CHLRE_14g633750v5 – TOG domain-containing protein in Chlamydomonas reinhardtii

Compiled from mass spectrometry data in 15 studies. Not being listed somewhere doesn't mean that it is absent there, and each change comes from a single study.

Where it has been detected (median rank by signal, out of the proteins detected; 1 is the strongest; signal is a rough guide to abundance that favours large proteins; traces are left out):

cultured cells: rank 490 of 2600 (13 studies, middle half 360 to 740)

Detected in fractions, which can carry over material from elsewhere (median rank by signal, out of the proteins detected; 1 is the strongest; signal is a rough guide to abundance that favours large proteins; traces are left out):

cultured cells, membranes: rank 260 of 1800 (1 study)
cultured cells, thylakoids: rank 480 of 2200 (1 study)